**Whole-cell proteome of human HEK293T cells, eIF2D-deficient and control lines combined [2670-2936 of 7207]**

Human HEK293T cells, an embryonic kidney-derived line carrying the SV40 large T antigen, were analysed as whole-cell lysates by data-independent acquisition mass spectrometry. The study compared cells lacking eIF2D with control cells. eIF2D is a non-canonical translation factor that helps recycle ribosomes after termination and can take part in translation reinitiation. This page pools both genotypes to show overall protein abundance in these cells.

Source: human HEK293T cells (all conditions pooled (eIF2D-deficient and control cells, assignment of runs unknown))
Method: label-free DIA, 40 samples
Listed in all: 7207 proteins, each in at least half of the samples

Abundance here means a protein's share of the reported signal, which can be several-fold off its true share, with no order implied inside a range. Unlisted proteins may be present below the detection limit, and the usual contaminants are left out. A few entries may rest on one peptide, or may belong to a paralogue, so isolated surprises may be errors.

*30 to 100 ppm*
{"symbol": "ACOX1", "accession": "Q15067", "name": "Peroxisomal acyl-coenzyme A oxidase 1"}
{"symbol": "ADAM10", "accession": "O14672", "name": "Disintegrin and metalloproteinase domain-containing protein 10"}
{"symbol": "ADD3", "accession": "Q9UEY8", "name": "Gamma-adducin"}
{"symbol": "ADPRS", "accession": "Q9NX46", "name": "ADP-ribosylhydrolase ARH3"}
{"symbol": "AIDA", "accession": "Q96BJ3", "name": "Axin interactor, dorsalization-associated protein"}
{"symbol": "AKT1S1", "accession": "Q96B36", "name": "Proline-rich AKT1 substrate 1"}
{"symbol": "ALDH6A1", "accession": "Q02252", "name": "Methylmalonate-semialdehyde/malonate-semialdehyde dehydrogenase [acylating], mitochondrial"}
{"symbol": "ANAPC13", "accession": "Q9BS18", "name": "Anaphase-promoting complex subunit 13"}
{"symbol": "ANAPC5", "accession": "Q9UJX4", "name": "Anaphase-promoting complex subunit 5"}
{"symbol": "ANAPC7", "accession": "Q9UJX3", "name": "Anaphase-promoting complex subunit 7"}
{"symbol": "ASCC1", "accession": "Q8N9N2", "name": "Activating signal cointegrator 1 complex subunit 1"}
{"symbol": "ATP2B1", "accession": "P20020", "name": "Plasma membrane calcium-transporting ATPase 1"}
{"symbol": "ATP6V1C1", "accession": "P21283", "name": "V-type proton ATPase subunit C 1"}
{"symbol": "ATPAF2", "accession": "Q8N5M1", "name": "ATP synthase mitochondrial F1 complex assembly factor 2"}
{"symbol": "BACC1", "accession": "Q8IXM2", "name": "BPTF-associated chromatin complex component 1"}
{"symbol": "BCKDHA", "accession": "P12694", "name": "2-oxoisovalerate dehydrogenase subunit alpha, mitochondrial"}
{"symbol": "BOLA1", "accession": "Q9Y3E2", "name": "BolA-like protein 1"}
{"symbol": "BPHL", "accession": "Q86WA6", "name": "Serine hydrolase BPHL"}
{"symbol": "BRK1", "accession": "Q8WUW1", "name": "Protein BRICK1"}
{"symbol": "C9orf78", "accession": "Q9NZ63", "name": "Splicing factor C9orf78"}
{"symbol": "CA8", "accession": "P35219", "name": "Carbonic anhydrase-related protein"}
{"symbol": "CALD1", "accession": "Q05682", "name": "Caldesmon"}
{"symbol": "CAMK1/CAMK1D", "accession": "Q14012", "name": "Calcium/calmodulin-dependent protein kinase type 1"}
{"symbol": "CC2D1A", "accession": "Q6P1N0", "name": "Coiled-coil and C2 domain-containing protein 1A"}
{"symbol": "CCDC12", "accession": "Q8WUD4", "name": "Coiled-coil domain-containing protein 12"}
{"symbol": "CCDC22", "accession": "O60826", "name": "Coiled-coil domain-containing protein 22"}
{"symbol": "CCDC86", "accession": "Q9H6F5", "name": "Coiled-coil domain-containing protein 86"}
{"symbol": "CCNK", "accession": "O75909", "name": "Cyclin-K"}
{"symbol": "CCS", "accession": "O14618", "name": "Copper chaperone for superoxide dismutase"}
{"symbol": "CDH2", "accession": "P19022", "name": "Cadherin-2"}
{"symbol": "CDK5RAP1", "accession": "Q96SZ6", "name": "Mitochondrial tRNA methylthiotransferase CDK5RAP1"}
{"symbol": "CENPF", "accession": "P49454", "name": "Centromere protein F"}
{"symbol": "CFAP298", "accession": "P57076", "name": "Cilia- and flagella-associated protein 298"}
{"symbol": "CHEK1", "accession": "O14757", "name": "Serine/threonine-protein kinase Chk1"}
{"symbol": "CHMP7", "accession": "Q8WUX9", "name": "Charged multivesicular body protein 7"}
{"symbol": "CHUK", "accession": "O15111", "name": "Inhibitor of nuclear factor kappa-B kinase subunit alpha"}
{"symbol": "CISD1", "accession": "Q9NZ45", "name": "CDGSH iron-sulfur domain-containing protein 1"}
{"symbol": "CMC2", "accession": "Q9NRP2", "name": "COX assembly mitochondrial protein 2 homolog"}
{"symbol": "CNDP2", "accession": "Q96KP4", "name": "Cytosolic non-specific dipeptidase"}
{"symbol": "CNIH4", "accession": "Q9P003", "name": "Protein cornichon homolog 4"}
{"symbol": "CNOT3", "accession": "O75175", "name": "CCR4-NOT transcription complex subunit 3"}
{"symbol": "CNPY4", "accession": "Q8N129", "name": "Protein canopy homolog 4"}
{"symbol": "CORO7", "accession": "P57737", "name": "Coronin-7"}
{"symbol": "COX6A1", "accession": "P12074", "name": "Cytochrome c oxidase subunit 6A1, mitochondrial"}
{"symbol": "CPNE1", "accession": "Q99829", "name": "Copine-1"}
{"symbol": "CRNKL1", "accession": "Q9BZJ0", "name": "Crooked neck-like protein 1"}
{"symbol": "CRYGD", "accession": "P07320", "name": "Gamma-crystallin D"}
{"symbol": "CTR9", "accession": "Q6PD62", "name": "RNA polymerase-associated protein CTR9 homolog"}
{"symbol": "CXorf38", "accession": "Q8TB03", "name": "Uncharacterized protein CXorf38"}
{"symbol": "CYB5R1", "accession": "Q9UHQ9", "name": "NADH-cytochrome b5 reductase 1"}
{"symbol": "DBNL", "accession": "Q9UJU6", "name": "Drebrin-like protein"}
{"symbol": "DDAH1", "accession": "O94760", "name": "N(G),N(G)-dimethylarginine dimethylaminohydrolase 1"}
{"symbol": "DECR1", "accession": "Q16698", "name": "2,4-dienoyl-CoA reductase [(3E)-enoyl-CoA-producing], mitochondrial"}
{"symbol": "DESI1", "accession": "Q6ICB0", "name": "Desumoylating isopeptidase 1"}
{"symbol": "DFFA", "accession": "O00273", "name": "DNA fragmentation factor subunit alpha"}
{"symbol": "DHFR", "accession": "P00374", "name": "Dihydrofolate reductase"}
{"symbol": "DHRS4", "accession": "Q9BTZ2", "name": "Dehydrogenase/reductase SDR family member 4"}
{"symbol": "DIAPH3", "accession": "Q9NSV4", "name": "Protein diaphanous homolog 3"}
{"symbol": "DNAAF5", "accession": "Q86Y56", "name": "Dynein axonemal assembly factor 5"}
{"symbol": "DNAJB4", "accession": "Q9UDY4", "name": "DnaJ homolog subfamily B member 4"}
{"symbol": "DNTTIP1", "accession": "Q9H147", "name": "Deoxynucleotidyltransferase terminal-interacting protein 1"}
{"symbol": "DPH1", "accession": "Q9BZG8", "name": "2-(3-amino-3-carboxypropyl)histidine synthase subunit 1"}
{"symbol": "DUS3L", "accession": "Q96G46", "name": "tRNA-dihydrouridine(47) synthase [NAD(P)(+)]-like"}
{"symbol": "DUSP3", "accession": "P51452", "name": "Dual specificity protein phosphatase 3"}
{"symbol": "EEA1", "accession": "Q15075", "name": "Early endosome antigen 1"}
{"symbol": "EED", "accession": "O75530", "name": "Polycomb protein EED"}
{"symbol": "EIF2AK2", "accession": "P19525", "name": "Interferon-induced, double-stranded RNA-activated protein kinase"}
{"symbol": "EIF4E2", "accession": "O60573", "name": "Eukaryotic translation initiation factor 4E type 2"}
{"symbol": "EIF4ENIF1", "accession": "Q9NRA8", "name": "Eukaryotic translation initiation factor 4E transporter"}
{"symbol": "ELOVL5", "accession": "Q9NYP7", "name": "Very long chain fatty acid elongase 5"}
{"symbol": "EMC3", "accession": "Q9P0I2", "name": "ER membrane protein complex subunit 3"}
{"symbol": "EP300/CREBBP", "accession": "Q09472", "name": "Histone acetyltransferase p300"}
{"symbol": "EPS15L1", "accession": "Q9UBC2", "name": "Epidermal growth factor receptor substrate 15-like 1"}
{"symbol": "ERG28", "accession": "Q9UKR5", "name": "Ergosterol biosynthetic protein 28 homolog"}
{"symbol": "ESYT2", "accession": "A0FGR8", "name": "Extended synaptotagmin-2"}
{"symbol": "EXOC2", "accession": "Q96KP1", "name": "Exocyst complex component 2"}
{"symbol": "EXOC4", "accession": "Q96A65", "name": "Exocyst complex component 4"}
{"symbol": "EXOC5", "accession": "O00471", "name": "Exocyst complex component 5"}
{"symbol": "EXOSC7", "accession": "Q15024", "name": "Exosome complex component RRP42"}
{"symbol": "F8A1", "accession": "P23610", "name": "40-kDa huntingtin-associated protein"}
{"symbol": "FAM114A2", "accession": "Q9NRY5", "name": "Protein FAM114A2"}
{"symbol": "FASTKD2", "accession": "Q9NYY8", "name": "FAST kinase domain-containing protein 2, mitochondrial"}
{"symbol": "FASTKD5", "accession": "Q7L8L6", "name": "FAST kinase domain-containing protein 5, mitochondrial"}
{"symbol": "FCF1", "accession": "Q9Y324", "name": "rRNA-processing protein FCF1 homolog"}
{"symbol": "FKBP14", "accession": "Q9NWM8", "name": "Peptidyl-prolyl cis-trans isomerase FKBP14"}
{"symbol": "FLOT2", "accession": "Q14254", "name": "Flotillin-2"}
{"symbol": "GALNT1/GALNT13", "accession": "Q10472", "name": "Polypeptide N-acetylgalactosaminyltransferase 1"}
{"symbol": "GCFC2", "accession": "P16383", "name": "Intron Large complex component GCFC2"}
{"symbol": "GDPD1", "accession": "Q8N9F7", "name": "Lysophospholipase D GDPD1"}
{"symbol": "GINS4", "accession": "Q9BRT9", "name": "DNA replication complex GINS protein SLD5"}
{"symbol": "GMPPA", "accession": "Q96IJ6", "name": "Mannose-1-phosphate guanylyltransferase regulatory subunit alpha"}
{"symbol": "GNL3L", "accession": "Q9NVN8", "name": "Guanine nucleotide-binding protein-like 3-like protein"}
{"symbol": "GOLGA2", "accession": "Q08379", "name": "Golgin subfamily A member 2"}
{"symbol": "GOSR1", "accession": "O95249", "name": "Golgi SNAP receptor complex member 1"}
{"symbol": "GPRASP2", "accession": "Q96D09", "name": "G-protein coupled receptor-associated sorting protein 2"}
{"symbol": "GPT2", "accession": "Q8TD30", "name": "Alanine aminotransferase 2"}
{"symbol": "GRB2", "accession": "P62993", "name": "Growth factor receptor-bound protein 2"}
{"symbol": "GRHPR", "accession": "Q9UBQ7", "name": "Glyoxylate reductase/hydroxypyruvate reductase"}
{"symbol": "GRK6", "accession": "P43250", "name": "G protein-coupled receptor kinase 6"}
{"symbol": "HDAC2", "accession": "Q92769", "name": "Histone deacetylase 2"}
{"symbol": "HDHD2", "accession": "Q9H0R4", "name": "Haloacid dehalogenase-like hydrolase domain-containing protein 2"}
{"symbol": "HIRA", "accession": "P54198", "name": "Protein HIRA"}
{"symbol": "HNRNPLL", "accession": "Q8WVV9", "name": "Heterogeneous nuclear ribonucleoprotein L-like"}
{"symbol": "HS1BP3", "accession": "Q53T59", "name": "HCLS1-binding protein 3"}
{"symbol": "HSD17B7", "accession": "P56937", "name": "3-keto-steroid reductase/17-beta-hydroxysteroid dehydrogenase 7"}
{"symbol": "IDH3G", "accession": "P51553", "name": "Isocitrate dehydrogenase [NAD] subunit gamma, mitochondrial"}
{"symbol": "IGBP1", "accession": "P78318", "name": "Immunoglobulin-binding protein 1"}
{"symbol": "IGF2BP2", "accession": "Q9Y6M1", "name": "Insulin-like growth factor 2 mRNA-binding protein 2"}
{"symbol": "ILKAP", "accession": "Q9H0C8", "name": "Integrin-linked kinase-associated serine/threonine phosphatase 2C"}
{"symbol": "INTS3", "accession": "Q68E01", "name": "Integrator complex subunit 3"}
{"symbol": "IPO8", "accession": "O15397", "name": "Importin-8"}
{"symbol": "IRGQ", "accession": "Q8WZA9", "name": "Immunity-related GTPase family Q protein"}
{"symbol": "IVD", "accession": "P26440", "name": "Isovaleryl-CoA dehydrogenase, mitochondrial"}
{"symbol": "JAGN1", "accession": "Q8N5M9", "name": "Protein jagunal homolog 1"}
{"symbol": "KAT7", "accession": "O95251", "name": "Histone acetyltransferase KAT7"}
{"symbol": "KDM4B", "accession": "O94953", "name": "Lysine-specific demethylase 4B"}
{"symbol": "KIF23", "accession": "Q02241", "name": "Kinesin-like protein KIF23"}
{"symbol": "KLC3/KLC4", "accession": "Q6P597", "name": "Kinesin light chain 3"}
{"symbol": "KNTC1", "accession": "P50748", "name": "Kinetochore-associated protein 1"}
{"symbol": "LARP4B", "accession": "Q92615", "name": "La-related protein 4B"}
{"symbol": "LNPEP", "accession": "Q9UIQ6", "name": "Leucyl-cystinyl aminopeptidase"}
{"symbol": "LSM14A", "accession": "Q8ND56", "name": "Protein LSM14 homolog A"}
{"symbol": "LSM5", "accession": "Q9Y4Y9", "name": "U6 snRNA-associated Sm-like protein LSm5"}
{"symbol": "LYRM2", "accession": "Q9NU23", "name": "LYR motif-containing protein 2"}
{"symbol": "LZTFL1", "accession": "Q9NQ48", "name": "Leucine zipper transcription factor-like protein 1"}
{"symbol": "MAP1S", "accession": "Q66K74", "name": "Microtubule-associated protein 1S"}
{"symbol": "MAP4K4/MINK1/TNIK", "accession": "O95819", "name": "Mitogen-activated protein kinase kinase kinase kinase 4"}
{"symbol": "MAP7D3", "accession": "Q8IWC1", "name": "MAP7 domain-containing protein 3"}
{"symbol": "MCAM", "accession": "P43121", "name": "Cell surface glycoprotein MUC18"}
{"symbol": "MED14", "accession": "O60244", "name": "Mediator of RNA polymerase II transcription subunit 14"}
{"symbol": "MED15", "accession": "Q96RN5", "name": "Mediator of RNA polymerase II transcription subunit 15"}
{"symbol": "MED23", "accession": "Q9ULK4", "name": "Mediator of RNA polymerase II transcription subunit 23"}
{"symbol": "MED27", "accession": "Q6P2C8", "name": "Mediator of RNA polymerase II transcription subunit 27"}
{"symbol": "MED6", "accession": "O75586", "name": "Mediator of RNA polymerase II transcription subunit 6"}
{"symbol": "MED8", "accession": "Q96G25", "name": "Mediator of RNA polymerase II transcription subunit 8"}
{"symbol": "METTL1", "accession": "Q9UBP6", "name": "tRNA (guanine-N(7)-)-methyltransferase"}
{"symbol": "MINDY3", "accession": "Q9H8M7", "name": "Ubiquitin carboxyl-terminal hydrolase MINDY-3"}
{"symbol": "MIS12", "accession": "Q9H081", "name": "Protein MIS12 homolog"}
{"symbol": "MOCS2", "accession": "O96033", "name": "Molybdopterin synthase sulfur carrier subunit"}
{"symbol": "MRPL2", "accession": "Q5T653", "name": "Large ribosomal subunit protein uL2m"}
{"symbol": "MRPL35", "accession": "Q9NZE8", "name": "Large ribosomal subunit protein bL35m"}
{"symbol": "MRPS21", "accession": "P82921", "name": "Small ribosomal subunit protein bS21m"}
{"symbol": "MRPS34", "accession": "P82930", "name": "Small ribosomal subunit protein mS34"}
{"symbol": "MT-ND5", "accession": "P03915", "name": "NADH-ubiquinone oxidoreductase chain 5"}
{"symbol": "MYCBP2", "accession": "O75592", "name": "E3 ubiquitin-protein ligase MYCBP2"}
{"symbol": "MYO1D", "accession": "O94832", "name": "Unconventional myosin-Id"}
{"symbol": "NCAPD3", "accession": "P42695", "name": "Condensin-2 complex subunit D3"}
{"symbol": "NCK1", "accession": "P16333", "name": "SH2/SH3 adapter protein NCK1"}
{"symbol": "NDRG1", "accession": "Q92597", "name": "Protein NDRG1"}
{"symbol": "NDRG3", "accession": "Q9UGV2", "name": "Protein NDRG3"}
{"symbol": "NECAP2", "accession": "Q9NVZ3", "name": "Adaptin ear-binding coat-associated protein 2"}
{"symbol": "NELFE", "accession": "P18615", "name": "Negative elongation factor E"}
{"symbol": "NISCH", "accession": "Q9Y2I1", "name": "Nischarin"}
{"symbol": "NOP53", "accession": "Q9NZM5", "name": "Ribosome biogenesis protein NOP53"}
{"symbol": "NOSIP", "accession": "Q9Y314", "name": "Nitric oxide synthase-interacting protein"}
{"symbol": "NPC1", "accession": "O15118", "name": "NPC intracellular cholesterol transporter 1"}
{"symbol": "NRBP1", "accession": "Q9UHY1", "name": "Nuclear receptor-binding protein"}
{"symbol": "NTHL1", "accession": "P78549", "name": "Endonuclease III-like protein 1"}
{"symbol": "OGDH/OGDHL", "accession": "Q02218", "name": "2-oxoglutarate dehydrogenase complex component E1"}
{"symbol": "OGFOD1", "accession": "Q8N543", "name": "Prolyl 3-hydroxylase OGFOD1"}
{"symbol": "OSBP2", "accession": "Q969R2", "name": "Oxysterol-binding protein 2"}
{"symbol": "OSGEP", "accession": "Q9NPF4", "name": "tRNA N6-adenosine threonylcarbamoyltransferase"}
{"symbol": "P4HA2", "accession": "O15460", "name": "Prolyl 4-hydroxylase subunit alpha-2"}
{"symbol": "PAF1", "accession": "Q8N7H5", "name": "RNA polymerase II-associated factor 1 homolog"}
{"symbol": "PAK1", "accession": "Q13153", "name": "Serine/threonine-protein kinase PAK 1"}
{"symbol": "PARG", "accession": "Q86W56", "name": "Poly(ADP-ribose) glycohydrolase"}
{"symbol": "PARVB", "accession": "Q9HBI1", "name": "Beta-parvin"}
{"symbol": "PCLAF", "accession": "Q15004", "name": "PCNA-associated factor"}
{"symbol": "PCNP", "accession": "Q8WW12", "name": "PEST proteolytic signal-containing nuclear protein"}
{"symbol": "PDK1/PDK3", "accession": "Q15118", "name": "[Pyruvate dehydrogenase (acetyl-transferring)] kinase isozyme 1, mitochondrial"}
{"symbol": "PEX14", "accession": "O75381", "name": "Peroxisomal membrane protein PEX14"}
{"symbol": "PFKFB2/PFKFB3/PFKFB4", "accession": "O60825", "name": "6-phosphofructo-2-kinase/fructose-2,6-bisphosphatase 2"}
{"symbol": "PHF3", "accession": "Q92576", "name": "PHD finger protein 3"}
{"symbol": "PICALM", "accession": "Q13492", "name": "Phosphatidylinositol-binding clathrin assembly protein"}
{"symbol": "PIGT", "accession": "Q969N2", "name": "GPI-anchor transamidase component PIGT"}
{"symbol": "PLAA", "accession": "Q9Y263", "name": "Phospholipase A-2-activating protein"}
{"symbol": "PLPBP", "accession": "O94903", "name": "Pyridoxal phosphate homeostasis protein"}
{"symbol": "POLR1E", "accession": "Q9GZS1", "name": "DNA-directed RNA polymerase I subunit RPA49"}
{"symbol": "POLR2I", "accession": "P36954", "name": "DNA-directed RNA polymerase II subunit RPB9"}
{"symbol": "POLR3C", "accession": "Q9BUI4", "name": "DNA-directed RNA polymerase III subunit RPC3"}
{"symbol": "POLR3K", "accession": "Q9Y2Y1", "name": "DNA-directed RNA polymerase III subunit RPC10"}
{"symbol": "PPM1F", "accession": "P49593", "name": "Protein phosphatase 1F"}
{"symbol": "PPT2", "accession": "Q9UMR5", "name": "Lysosomal thioesterase PPT2"}
{"symbol": "PRC1", "accession": "O43663", "name": "Protein regulator of cytokinesis 1"}
{"symbol": "PRKAG1", "accession": "P54619", "name": "5'-AMP-activated protein kinase subunit gamma-1"}
{"symbol": "PSMG2", "accession": "Q969U7", "name": "Proteasome assembly chaperone 2"}
{"symbol": "PTCD1", "accession": "O75127", "name": "Pentatricopeptide repeat-containing protein 1, mitochondrial"}
{"symbol": "PTK7", "accession": "Q13308", "name": "Inactive tyrosine-protein kinase 7"}
{"symbol": "PTP4A2/PTP4A1", "accession": "Q12974", "name": "Protein tyrosine phosphatase type IVA 2"}
{"symbol": "PURA", "accession": "Q00577", "name": "Transcriptional activator protein Pur-alpha"}
{"symbol": "QTRT1", "accession": "Q9BXR0", "name": "Queuine tRNA-ribosyltransferase catalytic subunit 1"}
{"symbol": "RAB10", "accession": "P61026", "name": "Ras-related protein Rab-10"}
{"symbol": "RAB3GAP1", "accession": "Q15042", "name": "Rab3 GTPase-activating protein catalytic subunit"}
{"symbol": "RAB4A", "accession": "P20338", "name": "Ras-related protein Rab-4A"}
{"symbol": "RABGEF1", "accession": "Q9UJ41", "name": "Rab5 GDP/GTP exchange factor"}
{"symbol": "RABGGTA", "accession": "Q92696", "name": "Geranylgeranyl transferase type-2 subunit alpha"}
{"symbol": "RABL3", "accession": "Q5HYI8", "name": "Rab-like protein 3"}
{"symbol": "RAD23A", "accession": "P54725", "name": "UV excision repair protein RAD23 homolog A"}
{"symbol": "REEP4", "accession": "Q9H6H4", "name": "Receptor expression-enhancing protein 4"}
{"symbol": "RETREG3", "accession": "Q86VR2", "name": "Reticulophagy regulator 3"}
{"symbol": "RFC1", "accession": "P35251", "name": "Replication factor C subunit 1"}
{"symbol": "RFK", "accession": "Q969G6", "name": "Riboflavin kinase"}
{"symbol": "RHOT1", "accession": "Q8IXI2", "name": "Mitochondrial Rho GTPase 1"}
{"symbol": "RIOK1", "accession": "Q9BRS2", "name": "Serine/threonine-protein kinase RIO1"}
{"symbol": "RMND5A", "accession": "Q9H871", "name": "E3 ubiquitin-protein transferase RMND5A"}
{"symbol": "RNASEH2C", "accession": "Q8TDP1", "name": "Ribonuclease H2 subunit C"}
{"symbol": "RNF114", "accession": "Q9Y508", "name": "E3 ubiquitin-protein ligase RNF114"}
{"symbol": "RNF40", "accession": "O75150", "name": "E3 ubiquitin-protein ligase BRE1B"}
{"symbol": "RPL37A", "accession": "P61513", "name": "Large ribosomal subunit protein eL43"}
{"symbol": "RRAGB/RRAGA", "accession": "Q5VZM2", "name": "Ras-related GTP-binding protein B"}
{"symbol": "RTCA", "accession": "O00442", "name": "RNA 3'-terminal phosphate cyclase"}
{"symbol": "SARS2", "accession": "Q9NP81", "name": "Serine--tRNA ligase, mitochondrial"}
{"symbol": "SCPEP1", "accession": "Q9HB40", "name": "Retinoid-inducible serine carboxypeptidase"}
{"symbol": "SEC16A", "accession": "O15027", "name": "Protein transport protein Sec16A"}
{"symbol": "SETD3", "accession": "Q86TU7", "name": "Actin-histidine N-methyltransferase"}
{"symbol": "SGTB", "accession": "Q96EQ0", "name": "Small glutamine-rich tetratricopeptide repeat-containing protein beta"}
{"symbol": "SHTN1", "accession": "A0MZ66", "name": "Shootin-1"}
{"symbol": "SKIC3", "accession": "Q6PGP7", "name": "Superkiller complex protein 3"}
{"symbol": "SKP2", "accession": "Q13309", "name": "S-phase kinase-associated protein 2"}
{"symbol": "SLC25A33", "accession": "Q9BSK2", "name": "Solute carrier family 25 member 33"}
{"symbol": "SLC2A1", "accession": "P11166", "name": "Solute carrier family 2, facilitated glucose transporter member 1"}
{"symbol": "SLC30A7", "accession": "Q8NEW0", "name": "Zinc transporter 7"}
{"symbol": "SMAD1/SMAD5", "accession": "Q15797", "name": "Mothers against decapentaplegic homolog 1"}
{"symbol": "SOAT1", "accession": "P35610", "name": "Sterol O-acyltransferase 1"}
{"symbol": "SPRYD4", "accession": "Q8WW59", "name": "SPRY domain-containing protein 4"}
{"symbol": "STK39", "accession": "Q9UEW8", "name": "STE20/SPS1-related proline-alanine-rich protein kinase"}
{"symbol": "STK4/STK3", "accession": "Q13043", "name": "Serine/threonine-protein kinase 4"}
{"symbol": "STXBP4", "accession": "Q6ZWJ1", "name": "Syntaxin-binding protein 4"}
{"symbol": "TACO1", "accession": "Q9BSH4", "name": "Translational activator of cytochrome c oxidase 1"}
{"symbol": "TDRKH", "accession": "Q9Y2W6", "name": "Tudor and KH domain-containing protein"}
{"symbol": "TM9SF1", "accession": "O15321", "name": "Transmembrane 9 superfamily member 1"}
{"symbol": "TMEM30A", "accession": "Q9NV96", "name": "Cell cycle control protein 50A"}
{"symbol": "TMEM38B", "accession": "Q9NVV0", "name": "Trimeric intracellular cation channel type B"}
{"symbol": "TMEM65", "accession": "Q6PI78", "name": "Transmembrane protein 65"}
{"symbol": "TMX3", "accession": "Q96JJ7", "name": "Protein disulfide-isomerase TMX3"}
{"symbol": "TOM1L1", "accession": "O75674", "name": "TOM1-like protein 1"}
{"symbol": "TOMM20", "accession": "Q15388", "name": "Mitochondrial import receptor subunit TOM20 homolog"}
{"symbol": "TPD52", "accession": "P55327", "name": "Tumor protein D52"}
{"symbol": "TPRN", "accession": "Q4KMQ1", "name": "Taperin"}
{"symbol": "TRA2B", "accession": "P62995", "name": "Transformer-2 protein homolog beta"}
{"symbol": "TSEN34", "accession": "Q9BSV6", "name": "tRNA-splicing endonuclease subunit Sen34"}
{"symbol": "TTF2", "accession": "Q9UNY4", "name": "Transcription termination factor 2"}
{"symbol": "TUBGCP3", "accession": "Q96CW5", "name": "Gamma-tubulin complex component 3"}
{"symbol": "UBE2J2", "accession": "Q8N2K1", "name": "Ubiquitin-conjugating enzyme E2 J2"}
{"symbol": "UBE2R2", "accession": "Q712K3", "name": "Ubiquitin-conjugating enzyme E2 R2"}
{"symbol": "USP19", "accession": "O94966", "name": "Ubiquitin carboxyl-terminal hydrolase 19"}
{"symbol": "USP24", "accession": "Q9UPU5", "name": "Ubiquitin carboxyl-terminal hydrolase 24"}
{"symbol": "USP28", "accession": "Q96RU2", "name": "Ubiquitin carboxyl-terminal hydrolase 28"}
{"symbol": "VKORC1", "accession": "Q9BQB6", "name": "Vitamin K epoxide reductase complex subunit 1"}
{"symbol": "VMP1", "accession": "Q96GC9", "name": "Vacuole membrane protein 1"}
{"symbol": "VPS16", "accession": "Q9H269", "name": "Vacuolar protein sorting-associated protein 16 homolog"}
{"symbol": "VPS35L", "accession": "Q7Z3J2", "name": "VPS35 endosomal protein-sorting factor-like"}
{"symbol": "VPS39", "accession": "Q96JC1", "name": "Vam6/Vps39-like protein"}
{"symbol": "VPS45", "accession": "Q9NRW7", "name": "Vacuolar protein sorting-associated protein 45"}
{"symbol": "VTI1B", "accession": "Q9UEU0", "name": "Vesicle transport through interaction with t-SNAREs homolog 1B"}
{"symbol": "WBP2", "accession": "Q969T9", "name": "WW domain-binding protein 2"}
{"symbol": "WDHD1", "accession": "O75717", "name": "WD repeat and HMG-box DNA-binding protein 1"}
{"symbol": "WDR44", "accession": "Q5JSH3", "name": "WD repeat-containing protein 44"}
{"symbol": "WDR70", "accession": "Q9NW82", "name": "WD repeat-containing protein 70"}
{"symbol": "XPNPEP3", "accession": "Q9NQH7", "name": "Xaa-Pro aminopeptidase 3"}
{"symbol": "YEATS2", "accession": "Q9ULM3", "name": "YEATS domain-containing protein 2"}
{"symbol": "YLPM1", "accession": "P49750", "name": "YLP motif-containing protein 1"}
{"symbol": "YTHDC2", "accession": "Q9H6S0", "name": "3'-5' RNA helicase YTHDC2"}
{"symbol": "ZMAT2", "accession": "Q96NC0", "name": "Zinc finger matrin-type protein 2"}
{"symbol": "ZNF281", "accession": "Q9Y2X9", "name": "Zinc finger protein 281"}
{"symbol": "ZNF512", "accession": "Q96ME7", "name": "Zinc finger protein 512"}
{"symbol": "ZYX", "accession": "Q15942", "name": "Zyxin"}